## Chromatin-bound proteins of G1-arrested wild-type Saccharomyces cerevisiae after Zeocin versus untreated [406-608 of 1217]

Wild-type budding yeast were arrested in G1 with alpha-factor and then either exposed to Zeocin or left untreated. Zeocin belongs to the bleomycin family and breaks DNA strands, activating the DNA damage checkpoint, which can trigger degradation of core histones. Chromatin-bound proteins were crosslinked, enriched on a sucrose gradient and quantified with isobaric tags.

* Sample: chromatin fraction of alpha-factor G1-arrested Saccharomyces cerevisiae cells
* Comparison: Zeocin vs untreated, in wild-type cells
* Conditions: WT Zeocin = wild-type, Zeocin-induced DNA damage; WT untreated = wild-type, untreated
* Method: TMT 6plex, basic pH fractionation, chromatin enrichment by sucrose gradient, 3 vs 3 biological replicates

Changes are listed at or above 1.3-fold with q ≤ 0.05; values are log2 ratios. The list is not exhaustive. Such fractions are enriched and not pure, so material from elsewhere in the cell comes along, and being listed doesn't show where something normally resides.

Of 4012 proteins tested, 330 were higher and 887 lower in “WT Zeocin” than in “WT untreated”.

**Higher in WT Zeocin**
GGA1 (ADP-ribosylation factor-binding protein GGA1): +0.4, 3/3 agree; SEN34 (tRNA-splicing endonuclease subunit SEN34): +0.4, 3/3 agree; RSM24 (Small ribosomal subunit protein mS35): +0.4, 3/3 agree; NNT1 (Protein N-terminal and lysine N-methyltransferase EFM7): +0.4, 3/3 agree; PIB1 (E3 ubiquitin-protein ligase PIB1): +0.4, 3/3 agree; RPT3 (26S proteasome regulatory subunit 6B homolog): +0.4, 3/3 agree; RPT5 (26S proteasome regulatory subunit 6A): +0.4, 3/3 agree; ILV6 (Acetolactate synthase small subunit, mitochondrial): +0.4, 3/3 agree; VPS9 (Vacuolar protein sorting-associated protein 9): +0.4, 3/3 agree; ATG7 (Ubiquitin-like modifier-activating enzyme ATG7): +0.4, 3/3 agree; CCT6 (T-complex protein 1 subunit zeta): +0.4, 3/3 agree; UBP2 (Ubiquitin carboxyl-terminal hydrolase 2): +0.4, 3/3 agree; RPL43A (Large ribosomal subunit protein eL43A): +0.4, 3/3 agree; PAN3 (PAN2-PAN3 deadenylation complex subunit PAN3): +0.4, 3/3 agree; IWR1 (RNA polymerase II nuclear localization protein IWR1): +0.4, 3/3 agree; AAT2 (Aspartate aminotransferase, cytoplasmic): +0.4, 3/3 agree; GLN4 (Glutamine--tRNA ligase): +0.4, 3/3 agree; PRE7 (Proteasome subunit beta type-6): +0.4, 3/3 agree; YKR018C (IML2-like protein YKR018C): +0.4, 3/3 agree; YDR341C (Arginine--tRNA ligase, cytoplasmic): +0.4, 3/3 agree; REH1 (Cytoplasmic 60S subunit biogenesis factor REH1): +0.4, 3/3 agree; PRE4 (Proteasome subunit beta type-7): +0.4, 3/3 agree; URA4 (Dihydroorotase): +0.4, 3/3 agree; RPS13 (Small ribosomal subunit protein uS15): +0.4, 3/3 agree; PBY1 (Probable tubulin--tyrosine ligase PBY1): +0.4, 3/3 agree.
RPL20B (Large ribosomal subunit protein eL20B): +0.4, 3/3 agree; PUS4 (tRNA pseudouridine synthase 4): +0.4, 3/3 agree; COG5 (Conserved oligomeric Golgi complex subunit 5): +0.4, 3/3 agree; RPL23B (Large ribosomal subunit protein uL14B): +0.4, 3/3 agree; PAM16 (Mitochondrial import inner membrane translocase subunit TIM16): +0.4, 3/3 agree; AAP1 (Alanine/arginine aminopeptidase): +0.4, 3/3 agree; RPS3 (Small ribosomal subunit protein uS3): +0.4, 3/3 agree; ADE2 (Phosphoribosylaminoimidazole carboxylase): +0.4, 3/3 agree; PIM1 (Lon protease homolog, mitochondrial): +0.4, 3/3 agree; RSM25 (Small ribosomal subunit protein mS23): +0.4, 3/3 agree; YGR126W (Uncharacterized protein YGR126W): +0.4, 3/3 agree; RPL38 (Large ribosomal subunit protein eL38): +0.4, 3/3 agree; CAP1 (F-actin-capping protein subunit alpha): +0.4, 3/3 agree; RAV1 (Regulator of V-ATPase in vacuolar membrane protein 1): +0.4, 3/3 agree; SKI7 (Superkiller protein 7): +0.4, 3/3 agree; TIF5 (Eukaryotic translation initiation factor 5): +0.4, 3/3 agree; HNT2 (Bis(5'-adenosyl)-triphosphatase): +0.4, 3/3 agree; MRPS28 (Small ribosomal subunit protein uS15m): +0.4, 3/3 agree; VID28 (GID complex subunit 5): +0.4, 3/3 agree; BDH1 ((R,R)-butanediol dehydrogenase): +0.4, 3/3 agree; CUB1 (Cu(2+) suppressing and bleomycin sensitive protein 1): +0.4, 3/3 agree; ACC1 (Acetyl-CoA carboxylase): +0.4, 3/3 agree; RUD3 (GRIP domain-containing protein RUD3): +0.4, 3/3 agree; PGK1 (Phosphoglycerate kinase): +0.4, 3/3 agree; ARO3 (Phospho-2-dehydro-3-deoxyheptonate aldolase, phenylalanine-inhibited): +0.4, 3/3 agree.
GVP36 (Protein GVP36): +0.4, 3/3 agree; COG6 (Conserved oligomeric Golgi complex subunit 6): +0.4, 3/3 agree; DBP5 (ATP-dependent RNA helicase DBP5): +0.4, 3/3 agree; PSA1 (Mannose-1-phosphate guanyltransferase): +0.4, 3/3 agree; EMW1 (Essential for maintenance of the cell wall protein 1): +0.4, 3/3 agree; FAS2 (Fatty acid synthase subunit alpha): +0.4, 3/3 agree; RPT2 (26S proteasome regulatory subunit 4 homolog): +0.4, 3/3 agree; YPL067C (Uncharacterized protein YPL067C): +0.4, 3/3 agree; EFM5 (Protein-lysine N-methyltransferase EFM5): +0.4, 3/3 agree; PRE1 (Proteasome subunit beta type-4): +0.4, 3/3 agree; WWM1 (WW domain-containing protein WWM1): +0.4, 3/3 agree; CSI1 (Cop9 signalosome-interactor 1): +0.4, 3/3 agree; UBA1 (Ubiquitin-activating enzyme E1 1): +0.4, 3/3 agree; PYC1 (Pyruvate carboxylase 1): +0.4, 3/3 agree; YGR017W (Uncharacterized protein YGR017W): +0.4, 3/3 agree; UTR4 (Enolase-phosphatase E1): +0.4, 3/3 agree; ABP140 (tRNA(Thr) (cytosine(32)-N(3))-methyltransferase): +0.4, 3/3 agree; CDC8 (Thymidylate kinase): +0.4, 3/3 agree; PSF1 (DNA replication complex GINS protein PSF1): +0.4, 3/3 agree; VMA7 (V-type proton ATPase subunit F): +0.4, 3/3 agree; RPP0 (Large ribosomal subunit protein uL10): +0.4, 3/3 agree; SEC26 (Coatomer subunit beta): +0.4, 3/3 agree; TIF1 (ATP-dependent RNA helicase eIF4A): +0.4, 3/3 agree; ATP12 (Protein ATP12, mitochondrial): +0.4, 3/3 agree; MMS2 (Ubiquitin-conjugating enzyme variant MMS2): +0.4, 3/3 agree.
RPL5 (Large ribosomal subunit protein uL18): +0.4, 3/3 agree; DPS1 (Aspartate--tRNA ligase, cytoplasmic): +0.4, 3/3 agree; BNA3 (Probable kynurenine--oxoglutarate transaminase BNA3): +0.4, 3/3 agree; APA1 (Protein APA1): +0.4, 3/3 agree; SPO12 (Sporulation-specific protein 12): +0.4, 3/3 agree; MSW1 (Tryptophan--tRNA ligase, mitochondrial): +0.4, 3/3 agree; YVH1 (Tyrosine-protein phosphatase YVH1): +0.4, 3/3 agree; SDS24 (Protein SDS24): +0.4, 3/3 agree; CCT4 (T-complex protein 1 subunit delta): +0.4, 3/3 agree; IMP2' (Sugar utilization regulatory protein IMP2): +0.4, 3/3 agree; CPR6 (Peptidyl-prolyl cis-trans isomerase CPR6): +0.4, 3/3 agree; MRPS17 (Small ribosomal subunit protein uS17m): +0.4, 3/3 agree; RNR1 (Ribonucleoside-diphosphate reductase large chain 1): +0.4, 3/3 agree; IPI3 (Pre-rRNA-processing protein IPI3): +0.4, 3/3 agree; DOP1 (Protein DOP1): +0.4, 3/3 agree; IPP1 (Inorganic pyrophosphatase): +0.4, 3/3 agree; RPS9B (Small ribosomal subunit protein uS4B): +0.4, 3/3 agree; RPS20 (Small ribosomal subunit protein uS10): +0.4, 3/3 agree; MCA1 (Metacaspase-1): +0.4, 3/3 agree; MSS51 (Protein MSS51, mitochondrial): +0.4, 3/3 agree; EFT1 (Elongation factor 2): +0.4, 3/3 agree; SLM4 (Protein SLM4): +0.4, 3/3 agree; COQ5 (2-methoxy-6-polyprenyl-1,4-benzoquinol methylase, mitochondrial): +0.4, 3/3 agree; ACO2 (Homocitrate dehydratase, mitochondrial): +0.4, 3/3 agree; ARO4 (Phospho-2-dehydro-3-deoxyheptonate aldolase, tyrosine-inhibited): +0.4, 3/3 agree.
COG4 (Conserved oligomeric Golgi complex subunit 4): +0.4, 3/3 agree; YKR070W (Mitochondrial hydrolase YKR070W): +0.4, 3/3 agree.

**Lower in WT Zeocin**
SIR4 (Regulatory protein SIR4): -1.2, 3/3 agree; UTP15 (U3 small nucleolar RNA-associated protein 15): -1.2, 3/3 agree; DIG2 (Down-regulator of invasive growth 2): -1.2, 3/3 agree; NOP58 (Nucleolar protein 58): -1.2, 3/3 agree; ABF1 (ARS-binding factor 1): -1.2, 3/3 agree; MET31 (Transcriptional regulator MET31): -1.2, 3/3 agree; ISW2 (ISWI chromatin-remodeling complex ATPase ISW2): -1.2, 3/3 agree; STP1 (Transcription factor STP1): -1.2, 3/3 agree; CHD1 (Chromo domain-containing protein 1): -1.2, 3/3 agree; REC107 (Recombination protein 107): -1.2, 3/3 agree; SNU13 (13 kDa ribonucleoprotein-associated protein): -1.2, 3/3 agree; PWP2 (Periodic tryptophan protein 2): -1.2, 3/3 agree; EAF6 (Chromatin modification-related protein EAF6): -1.2, 3/3 agree; TFB5 (General transcription and DNA repair factor IIH subunit TFB5): -1.2, 3/3 agree; TFB3 (RNA polymerase II transcription factor B subunit 3): -1.2, 3/3 agree; UTP6 (U3 small nucleolar RNA-associated protein 6): -1.2, 3/3 agree; NOP1 (rRNA 2'-O-methyltransferase fibrillarin): -1.2, 3/3 agree; RRN5 (RNA polymerase I-specific transcription initiation factor RRN5): -1.2, 3/3 agree.
SWC5 (SWR1-complex protein 5): -1.2, 3/3 agree; YNL050C (Uncharacterized protein YNL050C): -1.2, 3/3 agree; NOP56 (Nucleolar protein 56): -1.2, 3/3 agree; VPS1 (Vacuolar protein sorting-associated protein 1): -1.2, 3/3 agree; EBP2 (rRNA-processing protein EBP2): -1.2, 3/3 agree; UTP10 (U3 small nucleolar RNA-associated protein 10): -1.2, 3/3 agree; SKN7 (Transcription factor SKN7): -1.2, 3/3 agree; FYV7 (rRNA-processing protein FYV7): -1.2, 3/3 agree; NHP6B (Non-histone chromosomal protein 6B): -1.2, 3/3 agree; DIG1 (Down-regulator of invasive growth 1): -1.2, 3/3 agree; TBS1 (Uncharacterized transcriptional regulatory protein TBS1): -1.2, 3/3 agree; MET4 (Transcriptional activator of sulfur metabolism MET4): -1.2, 3/3 agree; TOA2 (Transcription initiation factor IIA subunit 2): -1.1, 3/3 agree; MCM7 (DNA replication licensing factor MCM7): -1.1, 3/3 agree; UAF30 (Upstream activation factor subunit UAF30): -1.1, 3/3 agree; TPO1 (Polyamine transporter 1): -1.1, 3/3 agree; PRP43 (Pre-mRNA-splicing factor ATP-dependent RNA helicase PRP43): -1.1, 3/3 agree; UTP8 (U3 small nucleolar RNA-associated protein 8): -1.1, 3/3 agree.
TMA23 (Protein TMA23): -1.1, 3/3 agree; PDP3 (NuA3 HAT complex component PDP3): -1.1, 3/3 agree; BUD22 (Bud site selection protein 22): -1.1, 3/3 agree; MAK21 (Ribosome biogenesis protein MAK21): -1.1, 3/3 agree; RRP7 (Ribosomal RNA-processing protein 7): -1.1, 3/3 agree; FCF1 (rRNA-processing protein FCF1): -1.1, 3/3 agree; RSA3 (Ribosome assembly protein 3): -1.1, 3/3 agree; BIK1 (Nuclear fusion protein BIK1): -1.1, 3/3 agree; RAD4 (DNA repair protein RAD4): -1.1, 3/3 agree; FIG2 (Factor-induced gene 2 protein): -1.1, 3/3 agree; RTG3 (Retrograde regulation protein 3): -1.1, 3/3 agree; CBF1 (Centromere-binding protein 1): -1.1, 3/3 agree; MYO1 (Myosin-1): -1.1, 3/3 agree; SOD2 (Superoxide dismutase [Mn], mitochondrial): -1.1, 3/3 agree; DAL82 (Protein DAL82): -1.1, 3/3 agree; PPR1 (Pyrimidine pathway regulatory protein 1): -1.1, 3/3 agree; TFC7 (Transcription factor tau 55 kDa subunit): -1.1, 3/3 agree; MIF2 (Inner kinetochore subunit MIF2): -1.1, 3/3 agree.
ESF2 (Pre-rRNA-processing protein ESF2): -1.1, 3/3 agree; SAS10 (Something about silencing protein 10): -1.1, 3/3 agree; GLN3 (Nitrogen regulatory protein GLN3): -1.1, 3/3 agree; MLP1 (Protein MLP1): -1.1, 3/3 agree; SFL1 (Flocculation suppression protein): -1.1, 3/3 agree; TFC1 (Transcription factor tau 95 kDa subunit): -1.1, 3/3 agree; SSL2 (General transcription and DNA repair factor IIH helicase/translocase subunit XPB/SSL2): -1.1, 3/3 agree; SMC2 (Structural maintenance of chromosomes protein 2): -1.1, 3/3 agree; RCL1 (rRNA processing protein RCL1): -1.1, 3/3 agree; HST1 (NAD-dependent protein deacetylase HST1): -1.1, 3/3 agree; MSS11 (Transcription activator MSS11): -1.1, 3/3 agree; VID27 (Vacuolar import and degradation protein 27): -1.1, 3/3 agree; RPB10 (DNA-directed RNA polymerases I, II, and III subunit RPABC5): -1.1, 3/3 agree; OKP1 (Inner kinetochore subunit OKP1): -1.1, 3/3 agree; TOP2 (DNA topoisomerase 2): -1.1, 3/3 agree; ATC1 (Protein ATC1/LIC4): -1.1, 3/3 agree; PWP1 (Periodic tryptophan protein 1): -1.1, 3/3 agree; PIN3 ([PSI+] inducibility protein 3): -1.1, 3/3 agree.
YLR278C (Uncharacterized transcriptional regulatory protein YLR278C): -1.1, 3/3 agree; MCM3 (DNA replication licensing factor MCM3): -1.1, 3/3 agree; NAN1 (NET1-associated nuclear protein 1): -1.1, 3/3 agree; RLM1 (Transcription factor RLM1): -1.1, 3/3 agree; MCM5 (Minichromosome maintenance protein 5): -1.1, 3/3 agree; SPT10 (Protein SPT10): -1.1, 3/3 agree; UTP23 (rRNA-processing protein UTP23): -1.1, 3/3 agree; ROK1 (ATP-dependent RNA helicase ROK1): -1.1, 3/3 agree; BDF2 (Bromodomain-containing factor 2): -1.1, 3/3 agree; RPO21 (DNA-directed RNA polymerase II subunit RPB1): -1.1, 3/3 agree; SCW11 (Probable family 17 glucosidase SCW11): -1.1, 3/3 agree; RAD7 (DNA repair protein RAD7): -1.1, 3/3 agree; SAN1 (Protein SAN1): -1.1, 3/3 agree; IST1 (Vacuolar protein sorting-associated protein IST1): -1.0, 3/3 agree; SWI4 (Regulatory protein SWI4): -1.0, 3/3 agree; ACE2 (Metallothionein expression activator): -1.0, 3/3 agree; AMN1 (Antagonist of mitotic exit network protein 1): -1.0, 3/3 agree; SUC2 (Invertase 2): -1.0, 3/3 agree.
BGL2 (Glucan 1,3-beta-glucosidase): -1.0, 3/3 agree; LRS4 (Monopolin complex subunit LRS4): -1.0, 3/3 agree; HCA4 (ATP-dependent RNA helicase HCA4): -1.0, 3/3 agree; ALE1 (Lysophospholipid acyltransferase): -1.0, 3/3 agree; NOP13 (Nucleolar protein 13): -1.0, 3/3 agree; ENP2 (Ribosome biogenesis protein ENP2): -1.0, 3/3 agree; ASF2 (Anti-silencing protein 2): -1.0, 3/3 agree; RGC1 (Regulator of the glycerol channel 1): -1.0, 3/3 agree; NUP53 (Nucleoporin NUP53): -1.0, 3/3 agree; DID4 (DOA4-independent degradation protein 4): -1.0, 3/3 agree; RPC82 (DNA-directed RNA polymerase III subunit RPC3): -1.0, 3/3 agree.